CHD9 (Chromodomain-helicase-DNA-binding protein 9) in Homo sapiens

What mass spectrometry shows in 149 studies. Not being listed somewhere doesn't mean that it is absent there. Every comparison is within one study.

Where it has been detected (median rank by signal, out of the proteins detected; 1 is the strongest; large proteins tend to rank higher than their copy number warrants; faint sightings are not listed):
- high-grade glioma; no. 290 of 4600 (1 study)
- pancreatic tumor stroma; no. 330 of 1900 (1 study)
- dermal interstitial fluid; no. 290 of 900 (1 study)
- A673 cells; no. 930 of 6300 (1 study)
- D283 Med cells; no. 2100 of 9600 (1 study)
- SEM cells; no. 2200 of 8100 (1 study)
- JJN-3 cells; no. 2300 of 8400 (1 study)
- skeletal muscle; no. 1900 of 5100 (1 study)
- lentoid bodies; no. 2600 of 8700 (1 study)
- NALM-6 cells; no. 2500 of 8100 (1 study)
- KBM-7 cells; no. 2600 of 7500 (1 study)
- HaCaT cells (Homo sapiens with Human alphaherpesvirus 1); no. 2500 of 5800 (1 study)
- NCI-H929 cells; no. 3100 of 8500 (1 study)
- THP-1 macrophages; no. 2900 of 7100 (1 study)
- Ramos cells; no. 2800 of 6700 (2 studies, 1300 to 4400)
- lung; no. 2900 of 6600 (2 studies, 96 to 5600)
- cultured breast cell line; no. 3000 of 6900 (1 study)
- BT-20 cells; no. 3300 of 8100 (1 study)
- THP-1 macrophages (Homo sapiens with Vaccinia virus); no. 3100 of 7200 (1 study)
- iPSC-derived neuronal cells; no. 3300 of 7600 (1 study)
- HFFF-TERT fibroblasts (Homo sapiens with Human betaherpesvirus 5); no. 3000 of 6200 (1 study)
- RKO cells; no. 3200 of 7000 (1 study)
- TIG-3 cells; no. 3200 of 6700 (1 study)
- BE(2)-C cells; no. 3400 of 7400 (1 study)
- fibroblasts; no. 3400 of 7300 (1 study)
- fibroblasts (Homo sapiens with Murine respirovirus); no. 3400 of 7300 (1 study)
- MAST109 cells; no. 3800 of 8700 (1 study)
- MIA PaCa-2 cells; no. 3700 of 7800 (2 studies, 3000 to 4500)
- iPSC-derived neural cells; no. 3900 of 8300 (1 study)
- A549 cells (Homo sapiens with Simian adenovirus Y25 with Severe acute respiratory syndrome coronavirus 2); no. 3400 of 6400 (1 study)
- HEK293T cells; no. 3600 of 7000 (4 studies, 3400 to 6300)
- HFFF-TERT fibroblasts (Homo sapiens with human cytomegalovirus); no. 3700 of 7300 (1 study)
- HAP1 cells; no. 4000 of 8300 (2 studies, 3500 to 4600)
- Mast97 cells; no. 4200 of 8700 (1 study)
- 1321N1 cells; no. 4700 of 11000 (1 study)
- KCNR cells; no. 4200 of 8700 (1 study)
- mesenchymal stem cells; no. 3600 of 6300 (1 study)
- LS180 cells; no. 4800 of 11000 (1 study)
- T24 cells; no. 3600 of 5700 (1 study)
- pancreatic neuroendocrine neoplasm; no. 4000 of 7000 (1 study)
- valve interstitial cells; no. 4200 of 7600 (1 study)
- UM-UC-3 cells; no. 3500 of 5200 (1 study)
- MDA-MB-468 cells; no. 4600 of 8800 (2 studies, 4000 to 5200)
- A-498 cells; no. 4300 of 7400 (1 study)
- A549 cells (Homo sapiens with Influenza A virus); no. 4600 of 8600 (1 study)
- A375 cells; no. 4000 of 6400 (4 studies, 3400 to 4700)
- N/TERT-1 keratinocytes; no. 4200 of 6900 (1 study)
- induced neurons; no. 4500 of 8000 (2 studies, 3700 to 5300)
- A549 cells; no. 4200 of 6900 (9 studies, middle half 3800 to 4900)
- SH-SY5Y cells; no. 4700 of 8700 (7 studies, 3700 to 6500)
- MD55A3 cells; no. 4400 of 7700 (1 study)
- HT-1080 cells; no. 4700 of 8500 (2 studies, 4400 to 5100)
- K029A cells; no. 4200 of 6600 (1 study)
- HaCaT cells; no. 4500 of 7700 (2 studies, 2400 to 6600)
- TEX cells; no. 4200 of 6800 (1 study)
- HFFF2 cells (Homo sapiens with Human betaherpesvirus 5); no. 4300 of 6800 (1 study)
- RC-K8 cells; no. 4600 of 7800 (1 study)
- A549-hACE2 cells; no. 4300 of 6700 (1 study)
- A549-hACE2 cells (Homo sapiens with Severe acute respiratory syndrome coronavirus 2); no. 4300 of 6700 (1 study)
- K562 cells; no. 4800 of 8100 (3 studies, 3400 to 5300)
- OCI-Ly1 cells; no. 4700 of 7900 (1 study)
- NB1 cells; no. 4900 of 8300 (2 studies, 3900 to 5800)
- bone marrow mesenchymal stem cells; no. 4500 of 7100 (1 study)
- HCT116 cells; no. 5100 of 9000 (3 studies, 5000 to 5200)
- LM2 cells; no. 4700 of 7400 (1 study)
- SUM159PT cells; no. 4500 of 6800 (2 studies, 4400 to 4700)
- Huh7 cells; no. 5100 of 8600 (2 studies, 4300 to 5900)
- A549-ACE2 cells; no. 4400 of 6300 (1 study)
- renal proximal tubular epithelial cells; no. 4800 of 7500 (1 study)
- renal proximal tubular epithelial cells (Homo sapiens with BK polyomavirus); no. 4800 of 7500 (1 study)
- MM.1S cells; no. 5100 of 8300 (1 study)
- hTERT RPE-1 cells; no. 4700 of 7100 (1 study)
- HepG2 cells; no. 5100 of 8200 (1 study)
- urothelial cells (Homo sapiens with BK polyomavirus); no. 4900 of 7500 (1 study)
- MDA-MB-231 cells; no. 5200 of 8500 (2 studies, 4200 to 6200)
- CD34+ hematopoietic stem/progenitor cells; no. 4700 of 7000 (1 study)
- urothelial cells; no. 4900 of 7500 (1 study)
- 1BR3-hTERT cells; no. 4900 of 7400 (1 study)
- giant cell tumor of bone cells; no. 4800 of 7000 (1 study)
- embryonic stem cells; no. 5600 of 9200 (2 studies, 5400 to 5800)
- MEL202 R625G-DEG cells; no. 5200 of 7900 (1 study)
- MCF-7 cells; no. 5100 of 7800 (1 study)
- osteosarcoma cells; no. 4900 of 7100 (1 study)
- NCI-H2030 cells; no. 5200 of 7900 (1 study)
- iPSC-derived macrophages; no. 5700 of 9100 (1 study)
- glioblastoma cells; no. 5000 of 7200 (1 study)
- SK-MEL-28 cells; no. 6200 of 11000 (1 study)
- SW620 cells; no. 5300 of 7900 (1 study)
- iPSC-derived retinal pigment epithelium; no. 5200 of 7600 (1 study)
- Flp-In T-REx 293 cells; no. 5500 of 8300 (1 study)
- SNU-C5 cells; no. 5500 of 8000 (1 study)
- SNU-C5 cells (Homo sapiens with Escherichia coli); no. 5900 of 9100 (1 study)
- OPM-2 cells; no. 5600 of 8100 (1 study)
- SK-MEL-147 cells; no. 5600 of 8000 (1 study)
- foreskin fibroblasts; no. 6100 of 8800 (1 study)
- embryoid bodies; no. 6500 of 9500 (1 study)
- induced pluripotent stem cells; no. 6500 of 9600 (1 study)

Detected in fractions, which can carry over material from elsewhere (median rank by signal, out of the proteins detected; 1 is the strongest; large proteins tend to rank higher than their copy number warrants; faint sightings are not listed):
- RPE1 cells, chromatin; no. 1000 of 4600 (1 study)
- HEK293 cells, chromatin; no. 1300 of 4500 (1 study)

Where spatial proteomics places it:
- nucleus; NCI-H1975 cells, NCI-H2009 cells, HEK293 cells, iNeurons
- nucleosol; HCC827 cells, MCF7 cells, NCI-H322 cells

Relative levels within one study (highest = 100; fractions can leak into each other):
- HCC1937 cells 100, HCC70 cells 96, HCC1954 cells 83, HCC1569 cells 75, down to HCC1187 cells 52
- CAL-51 cells 100, BT-20 cells 62, SUM149PT cells 60, HCC1143 cells 59, down to T47D cells 43
- RKO cells 100, HT-29 cells 42, induced pluripotent stem cells 28
- fractions of neural stem cells: nucleus 100, whole 59, cytosol 44

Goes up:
- human HCT116 colorectal cancer cells; BRG1 knockout after 8 months vs early time point: 1.4-fold (n=2)
- human HEK293T cells; miR-34a vs negative control siRNA: 1.5-fold (n=5)
- human HEK293T cells; abasic-modified miR-34a vs negative control siRNA: 1.4-fold (n=5)
- human HFFF-TERT fibroblasts; MG132 (from 2 h after infection) vs no MG132, in vaccinia virus infection at 12 h: 1.4-fold (n=3)
- H9 human embryonic stem cells differentiating into induced neurons by NGN2 induction; day 4 vs day 0 of neuronal differentiation: 1.4-fold (n=2)
- H9 human embryonic stem cells differentiating into induced neurons by NGN2 induction; day 6 vs day 0 of neuronal differentiation: 1.4-fold (n=2)
- H9 human embryonic stem cells differentiating into induced neurons by NGN2 induction; day 8 vs day 0 of neuronal differentiation: 1.5-fold (n=2)
- H9 human embryonic stem cells differentiating into induced neurons by NGN2 induction; day 10 vs day 0 of neuronal differentiation: 1.7-fold (n=2)
- H9 human embryonic stem cells differentiating into induced neurons by NGN2 induction; day 12 vs day 0 of neuronal differentiation: 1.9-fold (n=2)
- human KOLF2.1J iPSCs differentiated into neurons in culture; day 3 of neuronal differentiation vs undifferentiated iPSCs: 2.4-fold (n=5)
- human KOLF2.1J iPSCs differentiated into neurons in culture; day 7 of neuronal differentiation vs undifferentiated iPSCs: 3.8-fold (n=5)
- human KOLF2.1J iPSCs differentiated into neurons in culture; day 10 of neuronal differentiation vs undifferentiated iPSCs: 1.7-fold (n=5)
- human KOLF2.1J iPSCs differentiated into neurons in culture; day 21 of neuronal differentiation vs undifferentiated iPSCs: 1.7-fold (n=5)
- human K029A melanoma cells; chronic BRAF-inhibitor resistant vs parental, both DMSO-treated: 1.5-fold (n=3)
- human LUHMES cells differentiated towards neurons in culture; day 15 of differentiation vs day 0, wild type: 3.6-fold (n=3)
- human SW620 colorectal adenocarcinoma cells vs human SW480 colorectal adenocarcinoma cells; SW620 vs SW480 cells: 1.9-fold (n=3)

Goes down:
- human CHLA-25 Ewing sarcoma cells with doxycycline-inducible EWSR1-ERG shRNA; doxycycline-induced EWSR1-ERG knockdown vs untreated: 1.6-fold (n=3)
- cultured human cells (FamC set); Torin vs DMSO: 1.5-fold (n=4)
- proliferative early-passage human IMR90 lung fibroblasts; DMAG-17 (3 days) vs untreated: 2.9-fold (n=3)
- proliferative early-passage human IMR90 lung fibroblasts; serum starvation (0.01% FBS, 1 day) vs complete medium: 1.9-fold (n=3)
- human NGN3-inducible iPSC-derived neurons (NGN3m line) differentiated in culture; day 5 vs day 3 of doxycycline-induced NGN3 differentiation: quantified only in Day 3 (n=3)
- immortalized human KM155C25 skeletal muscle satellite cells; differentiation day 2 (48 h) vs proliferating myoblasts (day -1): 1.5-fold (n=3)
- immortalized human KM155C25 skeletal muscle satellite cells; differentiation day 3 (72 h) vs proliferating myoblasts (day -1): 1.7-fold (n=3)
- immortalized human KM155C25 skeletal muscle satellite cells; differentiation day 4 (96 h) vs proliferating myoblasts (day -1): 1.8-fold (n=3)
- human MDA-MB-231 breast cancer cells; palbociclib (7 days) vs DMSO, in serum-containing medium: 1.8-fold (n=2)
- human MDA-MB-231 breast cancer cells; palbociclib (7 days) vs DMSO, serum-free medium for the last 24 h: 1.7-fold (n=3)
- human PANC-1 pancreatic cancer cells; RMC-7977 (168 h) vs DMSO: 2.3-fold (n=3)
- human PaTu-8902 pancreatic cancer cells; 500 nM brequinar (7 days) vs DMSO: 1.3-fold (n=3)
- human PaTu-8902 pancreatic cancer cells; 5 uM brequinar (7 days) vs DMSO: 1.7-fold (n=3)
- human PaTu-8988T pancreatic cancer cells; 5 uM brequinar (24 h) vs DMSO: 1.7-fold (n=3)
- human PC3 prostate cancer cells vs human RWPE-1 benign prostate epithelial cells; PC3 prostate cancer cells vs benign RWPE-1 cells, both in MEM: 1.9-fold (n=3)
- in vitro differentiated human SGBS adipocytes; 10 µM TBBPS vs DMSO (4 days): quantified only in DMSO 4 days (n=4)
- human SH-SY5Y neuroblastoma cells; differentiated vs undifferentiated, wild type: 2.3-fold (n=3)
- human SH-SY5Y neuroblastoma cells; differentiation for 10 days vs undifferentiated, wild type: 2.5-fold (n=3)
- PMA-differentiated human THP-1 macrophages; MVA infection (12 h) vs mock-infected (12 h): 1.3-fold (n=2)
- PMA-differentiated human THP-1 macrophages; MVA infection with cytosine arabinoside (12 h) vs mock-infected (12 h): 1.3-fold (n=2)
- human VL-17A cells (HepG2 derivative overexpressing alcohol dehydrogenase and CYP2E1); 100 mM ethanol for 48 h vs untreated: 1.6-fold (n=5)

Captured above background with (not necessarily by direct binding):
- streptavidin pull-downs of biotinylated proteins from human A549 cells expressing BRD9-TurboID vs streptavidin pull-downs of biotinylated proteins from human A549 cells expressing mCherry-TurboID; BRD9-TurboID vs mCherry-TurboID control: quantified only in BRD9 untreated (n=3)
- RNA pull-downs from nuclear extract of human cultured cells; AMANZI G RNA pull-down vs sense control RNA pull-down: 3.5-fold (n=3)
- anti-GFP pull-downs from human cultured cells; GFP-TAF2-IDR pull-down vs control pull-down: 11-fold (n=4)
- BioID streptavidin pull-downs of BirA*-ARGLU1 from human Flp-In T-REx 293 cells vs streptavidin pull-downs of BirA* control from human Flp-In T-REx 293 cells; BirA*-ARGLU1 pull-down vs BirA* alone, both vehicle-treated: quantified only in ARGLU1 vehicle (n=2)
- BioID streptavidin pull-downs of BirA*-GR from human Flp-In T-REx 293 cells vs streptavidin pull-downs of BirA* control from human Flp-In T-REx 293 cells; BirA*-GR pull-down vs BirA* alone, both with dexamethasone: 16-fold (n=2)
- streptavidin pull-downs from human HEK293T cells transiently expressing BirA* fusion proteins; BirA*-PHF21A pull-down vs BirA*-NLS: 2.9-fold (n=3)
- Strep-Tactin pull-downs from human HEK293T cell lysate; H1.2 pull-down vs empty beads: quantified only in H1.2 (n=3)
- anti-GFP chromatin pull-downs from human HEK293T cells with doxycycline-induced GFP-tagged protein; ZBTB11-GFP pull-down vs GFP alone: quantified only in ZBTB11-GFP (n=2)
- streptavidin pull-downs of biotinylated proteins from human HEK293T cells expressing miniTurbo fusions; MAFG miniTurbo pull-down (DMSO) vs NLS-miniTurbo control: quantified only in MAFG DMSO (n=2)
- neutravidin pull-downs of biotinylated proteins from human NB4 cells expressing BirA ligase; C/EBPα p42-BirA vs BirA alone: 4-fold (n=8)
- neutravidin pull-downs of biotinylated proteins from human NB4 cells expressing BirA ligase; C/EBPα p30-BirA vs BirA alone: 4.2-fold (n=4)
- anti-V5 pull-downs from human OVCAR5 ovarian cancer cells; V5-CT45 pull-down vs V5 alone: quantified only in OVCAR5 V5-CT45 (n=3)
- streptavidin pull-downs of biotinylated proteins from human RPE1 cells stably expressing mCherry-p62; miniTurbo-mCherry-p62 proximity labelling vs mCherry-p62 without miniTurbo: 4.5-fold (n=4)
- streptavidin pull-downs from human U2OS cells expressing myc-BirA* constructs; myc-BirA*-TLE1 proximity labelling vs myc-BirA* alone: quantified only in TLE1 bait (n=2)

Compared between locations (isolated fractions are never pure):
- human neural stem cells; nucleus vs whole cell input: 1.6-fold higher (n=4)
- human neural stem cells; nucleus vs cytosol: 2.2-fold higher (n=4)
- Homo sapiens; stroma vs tumor epithelium: 5.2-fold higher (n=15)
- Homo sapiens; RKO cells vs iPSCs: 3.6-fold higher (n=3)

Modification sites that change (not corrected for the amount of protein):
- K2119 acetylation (Q3L8U1): human HAP1 cells; MS-275 (3 µM, 6 h) vs untreated: 1.5-fold higher (n=3)
- K2119 acetylation (Q3L8U1): human HAP1 cells; MS-275 (3 µM, 24 h) vs untreated: 2.2-fold higher (n=3)
- S1468 phosphorylation (Q3L8U1): human OVCAR5 ovarian cancer cells; cisplatin for 24 h vs untreated, V5 control cells: 2.9-fold higher (n=4)
- S1468 phosphorylation (Q3L8U1): human OVCAR5 ovarian cancer cells; cisplatin for 24 h vs untreated, V5-CT45 cells: 3.9-fold higher (n=4)
- S1468 and/or S1472 phosphorylation (Q3L8U1): human 59M ovarian cancer cells; CT45 siRNA vs control siRNA, untreated: 1.9-fold higher (n=4)
- S1468 and/or S1472 phosphorylation (Q3L8U1): human Jurkat T cells; activation for 6 h vs unstimulated: 1.6-fold lower (n=3)
- S1468 and/or S1472 phosphorylation (Q3L8U1): human PANC-1 pancreatic carcinoma cells; vvDD-IL2 vaccinia virus infection vs mock: 1.3-fold lower (n=4)
- S1468 and/or S1472 phosphorylation (Q3L8U1): human RPE1 epithelial cells; DYRK1B-SFB overexpression (doxycycline, 36 h) vs DYRK1B control line: 1.4-fold lower (n=2)
- S1472 phosphorylation (Q3L8U1): human OVCAR5 ovarian cancer cells; cisplatin for 24 h vs untreated, V5 control cells: 3.1-fold higher (n=4)
- S1472 phosphorylation (Q3L8U1): human OVCAR5 ovarian cancer cells; cisplatin for 24 h vs untreated, V5-CT45 cells: 4.2-fold higher (n=4)
- S2075 phosphorylation (Q3L8U1): human A549 cells; HBSS starvation (1 h) vs fed DMEM: 4.6-fold higher (n=6)
- S2075 phosphorylation (Q3L8U1): human A549 cells; rapamycin (1 h) vs untreated in DMEM: 3.5-fold higher (n=6)
- S2075 phosphorylation (Q3L8U1): human BL-2 Burkitt lymphoma cells; rapamycin vs DMSO, both with anti-IgM: 2.1-fold higher (n=2)
- S2075 phosphorylation (Q3L8U1): human PANC-1 pancreatic carcinoma cells; vvDD-IL2 vaccinia virus infection vs mock: 1.4-fold higher (n=4)
- S2075 phosphorylation (Q3L8U1): human skin-derived mast cells cultured from skin; SCF (8 min) vs untreated: 2.9-fold lower (n=3)
- S2075 phosphorylation (Q3L8U1): human skin-derived mast cells cultured from skin; SCF (30 min) vs untreated: 4.9-fold lower (n=3)
- S2075 phosphorylation (Q3L8U1): human skin-derived mast cells cultured from foreskin tissue; SCF (8 min) vs untreated: 2.9-fold lower (n=3)
- S2075 phosphorylation (Q3L8U1): human skin-derived mast cells cultured from foreskin tissue; SCF (30 min) vs untreated: 4.9-fold lower (n=3)
- S2075 and/or S2079 phosphorylation (Q3L8U1): human HepG2 cells; 10% serum (10 min) vs untreated: 5.7-fold lower (n=4)
- S2079 phosphorylation (Q3L8U1): human retinal pigment epithelial cells; USP7 inhibitor (4 h) vs untreated: 1.3-fold lower (n=2)
- S2079 phosphorylation (Q3L8U1): human skin-derived mast cells cultured from skin; SCF (8 min) vs untreated: 2.4-fold lower (n=3)
- S2079 phosphorylation (Q3L8U1): human skin-derived mast cells cultured from skin; SCF (30 min) vs untreated: 2.9-fold lower (n=3)
- S2079 phosphorylation (Q3L8U1): human skin-derived mast cells cultured from foreskin tissue; SCF (8 min) vs untreated: 2.4-fold lower (n=3)
- S2079 phosphorylation (Q3L8U1): human skin-derived mast cells cultured from foreskin tissue; SCF (30 min) vs untreated: 2.9-fold lower (n=3)
- S2079 phosphorylation (Q3L8U1): human pluripotent stem cells differentiating into cerebral organoids; 8 days vs 0 min of differentiation: 1.3-fold higher (n=4)
- S2286 phosphorylation (Q3L8U1): human HaCaT cells; 10% serum (10 min) vs untreated: 20-fold higher (n=4)
- S2286 phosphorylation (Q3L8U1): human MIA PaCa-2 cells; 10% serum (10 min) vs untreated: 3.8-fold lower (n=4)
- S2872 phosphorylation (Q3L8U1): human U251 glioblastoma cells; 10 µM ALGERNON (72 h) vs untreated: 2.9-fold higher (n=4)
- S550 phosphorylation (Q3L8U1): human RPE-1 retinal pigment epithelial cells; DYRK1A(WT)-SFB overexpression vs parental: 1.6-fold higher (n=4)
- S550 phosphorylation (Q3L8U1): human RPE-1 retinal pigment epithelial cells; kinase-dead DYRK1A(K188R)-SFB vs wild-type DYRK1A-SFB overexpression: 2.1-fold lower (n=4)
- S550 phosphorylation (Q3L8U1): human SW-480 colorectal adenocarcinoma cells; LB-100 (4 µM, 12 h) vs untreated: 1.6-fold lower (n=4)
- S654 phosphorylation (Q3L8U1): human NCI-H358 lung cancer cells; MRTX1257 (72 h) vs DMSO: 1.5-fold lower (n=4)
- S654 phosphorylation (Q3L8U1): human pluripotent stem cells differentiating into cerebral organoids; 8 days vs 0 min of differentiation: 1.5-fold higher (n=4)
- T2113 phosphorylation (Q3L8U1): human NCI-H358 lung cancer cells; MRTX1257 (24 h) vs DMSO: 1.6-fold lower (n=4)
- T2113 phosphorylation (Q3L8U1): human ML-1 cells; 10% serum (10 min) vs untreated: 14-fold higher (n=4)
- T2113 phosphorylation (Q3L8U1): human PANC-1 pancreatic carcinoma cells; vvDD-IL2 vaccinia virus infection vs mock: 1.4-fold lower (n=4)